Title: UBA5 (Ubiquitin-like modifier-activating enzyme 5), Equus caballus [A0A5F5Q3Z6]

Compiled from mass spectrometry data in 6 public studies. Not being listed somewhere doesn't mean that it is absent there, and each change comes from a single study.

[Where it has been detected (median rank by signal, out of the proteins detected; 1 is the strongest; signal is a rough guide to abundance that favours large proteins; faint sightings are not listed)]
* myofibroblasts; rank 1600 of 3200 (1 study)
* articular cartilage; rank 1600 of 3000 (1 study)
* right atrium; rank 1900 of 3900 (2 studies, 1800 to 2100)
* right ventricle; rank 2100 of 4600 (1 study)
* common digital extensor tendon; rank 2100 of 3800 (1 study)
* superficial digital flexor tendon; rank 2300 of 4600 (1 study)
* left atrium; rank 1900 of 3100 (3 studies, 1700 to 2100)
* left ventricle; rank 2400 of 4500 (1 study)
* deep digital flexor tendon; rank 2400 of 3900 (1 study)